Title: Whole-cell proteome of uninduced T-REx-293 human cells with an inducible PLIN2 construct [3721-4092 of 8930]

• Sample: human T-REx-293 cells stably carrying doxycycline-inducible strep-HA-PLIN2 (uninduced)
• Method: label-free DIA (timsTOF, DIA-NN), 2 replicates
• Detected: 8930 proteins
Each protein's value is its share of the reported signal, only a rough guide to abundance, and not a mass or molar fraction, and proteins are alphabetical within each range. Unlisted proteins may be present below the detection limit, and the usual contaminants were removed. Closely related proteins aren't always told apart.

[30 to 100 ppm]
Symbol	Description
ABCA3	Phospholipid-transporting ATPase ABCA3
ABHD12	Lysophosphatidylserine lipase ABHD12
ABT1	Activator of basal transcription 1
ACAD11	Acyl-CoA dehydrogenase family member 11
ACBD7	Acyl-CoA-binding domain-containing protein 7
ACP2	Lysosomal acid phosphatase
ACSF3	Malonate--CoA ligase ACSF3, mitochondrial
ACTR6	Actin-related protein 6
ADPGK	ADP-dependent glucokinase
AGPAT4	1-acyl-sn-glycerol-3-phosphate acyltransferase delta
AIFM2	Ferroptosis suppressor protein 1
ALG2	Alpha-1,3/1,6-mannosyltransferase ALG2
AMBRA1	Activating molecule in BECN1-regulated autophagy protein 1
AP3S2	AP-3 complex subunit sigma-2
ARFIP2	Arfaptin-2
ARHGAP26	Rho GTPase-activating protein 26
ARHGEF7	Rho guanine nucleotide exchange factor 7
ARMC8	Armadillo repeat-containing protein 8
ARMCX3	Armadillo repeat-containing X-linked protein 3
ASAH1	Acid ceramidase
ASF1B	Histone chaperone ASF1B
ATF7IP	Activating transcription factor 7-interacting protein 1
ATG13	Autophagy-related protein 13
ATP11C	Phospholipid-transporting ATPase IG
ATP5PF	ATP synthase peripheral stalk subunit F6, mitochondrial
ATXN3	Ataxin-3
AURKAIP1	Small ribosomal subunit protein mS38
B3GALT6	Beta-1,3-galactosyltransferase 6
B3GAT3	Galactosylgalactosylxylosylprotein 3-beta-glucuronosyltransferase 3
BAG4	BAG family molecular chaperone regulator 4
BAIAP2	BAR/IMD domain-containing adapter protein 2
BBS4	BBSome complex member BBS4
BCAP29	B-cell receptor-associated protein 29
BICD2	Protein bicaudal D homolog 2
BIRC6	Dual E2 ubiquitin-conjugating enzyme/E3 ubiquitin-protein ligase BIRC6
BMP2K	BMP-2-inducible protein kinase
BRAT1	Integrator complex assembly factor BRAT1
BRD1	Bromodomain-containing protein 1
C19orf53	Leydig cell tumor 10 kDa protein homolog
C1orf198	Uncharacterized protein C1orf198
C2orf49	Ashwin
CA8	Carbonic anhydrase-related protein
CASP2	Caspase-2
CBX8	Chromobox protein homolog 8
CDC25C	M-phase inducer phosphatase 3
CDC26	Anaphase-promoting complex subunit CDC26
CDC6	Cell division control protein 6 homolog
CDCA3	Cell division cycle-associated protein 3
CDS2	Phosphatidate cytidylyltransferase 2
CENPB	Major centromere autoantigen B
CENPE	Centromere-associated protein E
CENPI	Centromere protein I
CENPM	Centromere protein M
CEP131	Centrosomal protein of 131 kDa
CEP192	Centrosomal protein of 192 kDa
CEP55	Centrosomal protein of 55 kDa
CHAC2	Glutathione-specific gamma-glutamylcyclotransferase 2
CHD8	Chromodomain-helicase-DNA-binding protein 8
CHMP5	Charged multivesicular body protein 5
CHRAC1	Chromatin accessibility complex protein 1
CHUK	Inhibitor of nuclear factor kappa-B kinase subunit alpha
CIZ1	Cip1-interacting zinc finger protein
CMAS	N-acylneuraminate cytidylyltransferase
CNPY3	Protein canopy homolog 3
COQ6	Ubiquinone biosynthesis monooxygenase COQ6, mitochondrial
CRABP2	Cellular retinoic acid-binding protein 2
CRELD2	Protein disulfide isomerase CRELD2
CSTF2	Cleavage stimulation factor subunit 2
CTDNEP1	CTD nuclear envelope phosphatase 1
CTPS2	CTP synthase 2
CUL5	Cullin-5
CWC25	Pre-mRNA-splicing factor CWC25 homolog
DAG1	Dystroglycan 1
DAP	Death-associated protein 1
DCDC2	Doublecortin domain-containing protein 2
DCLK1	Serine/threonine-protein kinase DCLK1
DCPS	m7GpppX diphosphatase
DCTD	Deoxycytidylate deaminase
DCTN6	Dynactin subunit 6
DDB2	DNA damage-binding protein 2
DDX55	ATP-dependent RNA helicase DDX55
DGCR8	Microprocessor complex subunit DGCR8
DIP2B	Disco-interacting protein 2 homolog B
DNAJB12	DnaJ homolog subfamily B member 12
DOCK7	Dedicator of cytokinesis protein 7
DOHH	Deoxyhypusine hydroxylase
DPF2	Zinc finger protein ubi-d4
DROSHA	Ribonuclease 3
DUS2	tRNA-dihydrouridine(20) synthase [NAD(P)+]-like
DZIP1	Cilium assembly protein DZIP1
ECE1	Endothelin-converting enzyme 1
ECSIT	Evolutionarily conserved signaling intermediate in Toll pathway, mitochondrial
ELAVL2	ELAV-like protein 2
ENPP1	Ectonucleotide pyrophosphatase/phosphodiesterase family member 1
EPHA7	Ephrin type-A receptor 7
EPHB2	Ephrin type-B receptor 2
EPS8	Epidermal growth factor receptor kinase substrate 8
ERAL1	GTPase Era, mitochondrial
ERG28	Ergosterol biosynthetic protein 28 homolog
ERGIC1	Endoplasmic reticulum-Golgi intermediate compartment protein 1
ERGIC3	Endoplasmic reticulum-Golgi intermediate compartment protein 3
ERI3	ERI1 exoribonuclease 3
ERO1B	ERO1-like protein beta
EXOC3	Exocyst complex component 3
EXOC5	Exocyst complex component 5
EXOC7	Exocyst complex component 7
FAH	Fumarylacetoacetase
FAHD2A	Oxaloacetate tautomerase FAHD2A, mitochondrial
FAHD2B/FAHD2A	Oxaloacetate tautomerase FAHD2B, mitochondrial
FAM114A2	Protein FAM114A2
FAM83D	Protein FAM83D
FAM8A1	Protein FAM8A1
FARP1	FERM, ARHGEF and pleckstrin domain-containing protein 1
FBXL6	F-box/LRR-repeat protein 6
FBXO22	F-box only protein 22
FBXO28	F-box only protein 28
FIBP	Acidic fibroblast growth factor intracellular-binding protein
FOXK1	Forkhead box protein K1
FPGS	Folylpolyglutamate synthase, mitochondrial
GATA6	Transcription factor GATA-6
GATB	Glutamyl-tRNA(Gln) amidotransferase subunit B, mitochondrial
GDAP2	Ganglioside-induced differentiation-associated protein 2
GFUS	GDP-L-fucose synthase
GGA1	ADP-ribosylation factor-binding protein GGA1
GIT1	ARF GTPase-activating protein GIT1
GLDC	Glycine dehydrogenase (decarboxylating), mitochondrial
GLT8D1	Glycosyltransferase 8 domain-containing protein 1
GLTP	Glycolipid transfer protein
GOLGA5	Golgin subfamily A member 5
GPATCH1	G patch domain-containing protein 1
GPR180	Integral membrane protein GPR180
GTPBP3	5-taurinomethyluridine-[tRNA] synthase subunit GTPB3, mitochondrial
GUSB	Beta-glucuronidase
HACD2	Very-long-chain (3R)-3-hydroxyacyl-CoA dehydratase 2
HAUS1	HAUS augmin-like complex subunit 1
HERC2	E3 ubiquitin-protein ligase HERC2
HMBS	Porphobilinogen deaminase
HMG20A	High mobility group protein 20A
HMMR	Hyaluronan mediated motility receptor
HS2ST1	Heparan sulfate 2-O-sulfotransferase 1
HSPG2	Basement membrane-specific heparan sulfate proteoglycan core protein
HTATIP2	Protein HTATIP2
HTRA2	Serine protease HTRA2, mitochondrial
ICE1	Little elongation complex subunit 1
IFRD1	Interferon-related developmental regulator 1
IRAK1	Interleukin-1 receptor-associated kinase 1
ITGA2	Integrin alpha-2
ITPR3	Inositol 1,4,5-trisphosphate-gated calcium channel ITPR3
JADE1	Protein Jade-1
KAT8	Histone acetyltransferase KAT8
KDM4B	Lysine-specific demethylase 4B
KIF7	Kinesin-like protein KIF7
KLHL15	Kelch-like protein 15
KMT2B	Histone-lysine N-methyltransferase 2B
KNTC1	Kinetochore-associated protein 1
LACTB	Serine beta-lactamase-like protein LACTB, mitochondrial
LCP1	Plastin-2
LIMD2	LIM domain-containing protein 2
LPGAT1	Acyl-CoA:lysophosphatidylglycerol acyltransferase 1
LRRIQ1	Leucine-rich repeat- and IQ domain-containing protein 1
LYPLA2	Acyl-protein thioesterase 2
MAP2K4	Dual specificity mitogen-activated protein kinase kinase 4
MAPK8IP3	C-Jun-amino-terminal kinase-interacting protein 3
MARK3	MAP/microtubule affinity-regulating kinase 3
MAU2	MAU2 chromatid cohesion factor homolog
MBD1	Methyl-CpG-binding domain protein 1
MCU	Calcium uniporter protein, mitochondrial
METTL21A	Protein N-lysine methyltransferase METTL21A
MFF	Mitochondrial fission factor
MFN1	Mitofusin-1
MLLT1	Protein ENL
MRPS24	Small ribosomal subunit protein uS3m
MSTO1	Protein misato homolog 1
MTFR1	Mitochondrial fission regulator 1
MTHFS	5-formyltetrahydrofolate cyclo-ligase
MTNAP1	Mitochondrial nucleoid-associated protein 1
MTR	Methionine synthase
MYH16	Putative uncharacterized protein MYH16
NAA20	N-alpha-acetyltransferase 20
NAA35	N-alpha-acetyltransferase 35, NatC auxiliary subunit
NCAPD3	Condensin-2 complex subunit D3
NCAPH2	Condensin-2 complex subunit H2
NCBP2AS2	Protein NCBP2AS2
NDUFV3	NADH dehydrogenase [ubiquinone] flavoprotein 3, mitochondrial
NEMF	Ribosome quality control complex subunit NEMF
NIBAN1	Protein Niban 1
NIBAN2	Protein Niban 2
NOL8	Nucleolar protein 8
NOTCH2	Neurogenic locus notch homolog protein 2
NRDE2	Nuclear exosome regulator NRDE2
NSMCE1	Non-structural maintenance of chromosomes element 1 homolog
NSMCE2	E3 SUMO-protein ligase NSE2
NSMCE4A	Non-structural maintenance of chromosomes element 4 homolog A
NT5DC3	5'-nucleotidase domain-containing protein 3
NUB1	NEDD8 ultimate buster 1
NUBP1	Cytosolic Fe-S cluster assembly factor NUBP1
NUDCD3	NudC domain-containing protein 3
NUDT16	U8 snoRNA-decapping enzyme
NUMB	Protein numb homolog
OPA3	Optic atrophy 3 protein
OTUD6B	Deubiquitinase OTUD6B
OXNAD1	Oxidoreductase NAD-binding domain-containing protein 1
P4HTM	Transmembrane prolyl 4-hydroxylase
PAK1	Serine/threonine-protein kinase PAK 1
PATL1	Protein PAT1 homolog 1
PCK2	Phosphoenolpyruvate carboxykinase [GTP], mitochondrial
PCNT	Pericentrin
PHF8	Histone lysine demethylase PHF8
PHKA1	Phosphorylase b kinase regulatory subunit alpha, skeletal muscle isoform
PIP4K2A	Phosphatidylinositol 5-phosphate 4-kinase type-2 alpha
PIP4K2B	Phosphatidylinositol 5-phosphate 4-kinase type-2 beta
PLPP3	Phospholipid phosphatase 3
PLPP6	Polyisoprenoid diphosphate/phosphate phosphohydrolase PLPP6
PML	Protein PML
PNISR	Arginine/serine-rich protein PNISR
PNKP	Bifunctional polynucleotide phosphatase/kinase
PNPO	Pyridoxine-5'-phosphate oxidase
POGLUT2	Protein O-glucosyltransferase 2
POLA2	DNA polymerase alpha subunit B
POLR1F	DNA-directed RNA polymerase I subunit RPA43
POM121C/POM121	Nuclear envelope pore membrane protein POM 121C
POU2F1	POU domain, class 2, transcription factor 1
PPM1A	Protein phosphatase 1A
PPM1F	Protein phosphatase 1F
PPP1R14B	Protein phosphatase 1 regulatory subunit 14B
PPP2R1B	Serine/threonine-protein phosphatase 2A 65 kDa regulatory subunit A beta isoform
PRKAA2	5'-AMP-activated protein kinase catalytic subunit alpha-2
PRKACB	cAMP-dependent protein kinase catalytic subunit beta
PRKCA	Protein kinase C alpha type
PRKCD	Protein kinase C delta type
PRKG1	cGMP-dependent protein kinase 1
PRR12	Proline-rich protein 12
PRRC2B	Protein PRRC2B
PTGR3	Prostaglandin reductase 3
PTK2	Focal adhesion kinase 1
PTPN9	Tyrosine-protein phosphatase non-receptor type 9
PUS3	tRNA pseudouridine(38/39) synthase
RAB31	Ras-related protein Rab-31
RABGAP1	Rab GTPase-activating protein 1
RABGGTA	Geranylgeranyl transferase type-2 subunit alpha
RAD51C	DNA repair protein RAD51 homolog 3
RAP1A	Ras-related protein Rap-1A
RAP2B	Ras-related protein Rap-2b
RBIS	Ribosomal biogenesis factor
RBM15B	Putative RNA-binding protein 15B
RBM7	RNA-binding protein 7
REEP4	Receptor expression-enhancing protein 4
REPIN1	DNA-binding protein REPIN1
REXO2	Oligoribonuclease, mitochondrial
RFX1	MHC class II regulatory factor RFX1
RGPD8/RANBP2/RGPD5	RANBP2-like and GRIP domain-containing protein 8
RIOX1	Ribosomal oxygenase 1
RNASET2	Ribonuclease T2
RNF114	E3 ubiquitin-protein ligase RNF114
RNF214	RING finger protein 214
RNGTT	mRNA-capping enzyme
ROCK1	Rho-associated protein kinase 1
RPAP2	Putative RNA polymerase II subunit B1 CTD phosphatase RPAP2
RPIA	Ribose-5-phosphate isomerase
RPS6KB1	Ribosomal protein S6 kinase beta-1
RPTOR	Regulatory-associated protein of mTOR
RSBN1L	Lysine-specific demethylase RSBN1L
RSF1	Remodeling and spacing factor 1
S100A11	Protein S100-A11
SACS	Sacsin
SCARB2	Lysosome membrane protein 2
SCLY	Selenocysteine lyase
SCO1	Protein SCO1 homolog, mitochondrial
SDSL	Serine dehydratase-like
SEL1L	Protein sel-1 homolog 1
SENP6	Sentrin-specific protease 6
SESN2	Sestrin-2
SESTD1	SEC14 domain and spectrin repeat-containing protein 1
SETD1A	Histone-lysine N-methyltransferase SETD1A
SETX	Probable helicase senataxin
SGF29	SAGA-associated factor 29
SHOC2	Leucine-rich repeat protein SHOC-2
SHPK	Sedoheptulokinase
SIRT5	NAD-dependent protein deacylase sirtuin-5, mitochondrial
SLC19A1	Reduced folate transporter
SLC25A20	Mitochondrial carnitine/acylcarnitine carrier protein
SLC33A1	Acetyl-coenzyme A transporter 1
SLC37A4	Glucose-6-phosphate exchanger SLC37A4
SLC4A2	Anion exchange protein 2
SLC5A6	Sodium-dependent multivitamin transporter
SLMAP	Sarcolemmal membrane-associated protein
SMAD2	Mothers against decapentaplegic homolog 2
SMAP2	Stromal membrane-associated protein 2
SMARCAD1	SWI/SNF-related matrix-associated actin-dependent regulator of chromatin subfamily A containing DEAD/H box 1
SMG8	Nonsense-mediated mRNA decay factor SMG8
SPAG7	Sperm-associated antigen 7
SPATS2L	SPATS2-like protein
SPDL1	Protein Spindly
SPG21	Maspardin
SPOUT1	28S rRNA (uridine-N(3))-methyltransferase
STAMBP	STAM-binding protein
STARD3NL	STARD3 N-terminal-like protein
STRN4	Striatin-4
STX5	Syntaxin-5
STXBP1	Syntaxin-binding protein 1
SVIL	Supervillin
SYPL1	Synaptophysin-like protein 1
SZRD1	SUZ RNA-binding domain-containing
TACC1	Transforming acidic coiled-coil-containing protein 1
TARBP2	RISC-loading complex subunit TARBP2
TAX1BP1	Tax1-binding protein 1
TBC1D23	TBC1 domain family member 23
TBC1D31	TBC1 domain family member 31
TBC1D4	TBC1 domain family member 4
TBK1	Serine/threonine-protein kinase TBK1
TFB1M	Dimethyladenosine transferase 1, mitochondrial
TIMM22	Mitochondrial import inner membrane translocase subunit Tim22
TIMM29	Mitochondrial import inner membrane translocase subunit Tim29
TIMM9	Mitochondrial import inner membrane translocase subunit Tim9
TJAP1	Tight junction-associated protein 1
TMED1	Transmembrane emp24 domain-containing protein 1
TMED8	Protein TMED8
TMEM11	Transmembrane protein 11, mitochondrial
TMEM126A	Transmembrane protein 126A
TP53BP2	Apoptosis-stimulating of p53 protein 2
TPRKB	EKC/KEOPS complex subunit TPRKB
TRAF2	TNF receptor-associated factor 2
TRAPPC5	Trafficking protein particle complex subunit 5
TRIM26	Tripartite motif-containing protein 26
TRMT11	tRNA (guanine(10)-N(2))-methyltransferase TRMT11
TRMU	Mitochondrial tRNA-specific 2-thiouridylase 1
TSR3	18S rRNA aminocarboxypropyltransferase
TTC7A	Tetratricopeptide repeat protein 7A
TUT4	Terminal uridylyltransferase 4
UACA	Uveal autoantigen with coiled-coil domains and ankyrin repeats
UBE2H	Ubiquitin-conjugating enzyme E2 H
UBE2Q1	Ubiquitin-conjugating enzyme E2 Q1
UBE2R2	Ubiquitin-conjugating enzyme E2 R2
UBE3C	Ubiquitin-protein ligase E3C
UBE4B	Ubiquitin conjugation factor E4 B
UBR5	E3 ubiquitin-protein ligase UBR5
UNC119B	Protein unc-119 homolog B
URI1	Unconventional prefoldin RPB5 interactor 1
USP47	Ubiquitin carboxyl-terminal hydrolase 47
USP48	Ubiquitin carboxyl-terminal hydrolase 48
UTP11	Probable U3 small nucleolar RNA-associated protein 11
VAC14	Protein VAC14 homolog
VAMP5	Vesicle-associated membrane protein 5
VARS2	Valine--tRNA ligase, mitochondrial
VIRMA	Protein virilizer homolog
VPS13A	Intermembrane lipid transfer protein VPS13A
VPS13C	Intermembrane lipid transfer protein VPS13C
VPS16	Vacuolar protein sorting-associated protein 16 homolog
VPS26B	Vacuolar protein sorting-associated protein 26B
VPS28	Vacuolar protein sorting-associated protein 28 homolog
VPS51	Vacuolar protein sorting-associated protein 51 homolog
WARS2	Tryptophan--tRNA ligase, mitochondrial
WASHC2A/WASHC2C	WASH complex subunit 2A
WDR4	tRNA (guanine-N(7)-)-methyltransferase non-catalytic subunit WDR4
WDR76	WD repeat-containing protein 76
WRAP73	WD repeat-containing protein WRAP73
XIAP	E3 ubiquitin-protein ligase XIAP
XPA	DNA repair protein complementing XP-A cells
XPC	DNA repair protein complementing XP-C cells
XPNPEP3	Xaa-Pro aminopeptidase 3
XRN1	5'-3' exoribonuclease 1
YBEY	Endoribonuclease YbeY
YIF1A	Protein YIF1A
ZC3H4	Zinc finger CCCH domain-containing protein 4
ZMYM3	Zinc finger MYM-type protein 3
ZNF280C	Zinc finger protein 280C
ZNF346	Zinc finger protein 346
ZNF460	Zinc finger protein 460
ZNF592	Zinc finger protein 592
ZNF66	Zinc finger protein 66
ZNF787	Zinc finger protein 787
ZNRD2	Protein ZNRD2